**FUR4 Uracil permease in Saccharomyces cerevisiae**

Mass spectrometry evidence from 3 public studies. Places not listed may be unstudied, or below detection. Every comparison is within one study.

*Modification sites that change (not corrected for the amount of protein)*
S10 phosphorylation (P05316): nitrogen starvation vs exponential growth, wild type, in Saccharomyces cerevisiae wild-type cells grown in synthetic dextrose complete medium: 5.5× higher (n=6)
S12 phosphorylation (P05316): rapamycin for 1 h vs untreated, in npr1 deletion cells, in Saccharomyces cerevisiae cells grown in synthetic dextrose complete medium: 2× lower (n=3)
S6 phosphorylation (P05316): rapamycin for 1 h vs untreated, in npr1 deletion cells, in Saccharomyces cerevisiae cells grown in synthetic dextrose complete medium: 1.8× lower (n=3)
S622 phosphorylation (P05316): starvation vs exponential growth, in Saccharomyces cerevisiae BY4741 cells: quantified only in Exponential (n=2)